Title: Felis catus M3X4T8 Ig-like domain-containing protein

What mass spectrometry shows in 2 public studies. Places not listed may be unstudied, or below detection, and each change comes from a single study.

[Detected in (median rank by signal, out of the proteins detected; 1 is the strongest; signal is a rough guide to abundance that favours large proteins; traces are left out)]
* connective tissue; #4 of 1800 (1 study)
* adipose tissue; #3 of 350 (1 study)
* urine; #16 of 200 (1 study)
* skeletal muscle; #130 of 2100 (1 study)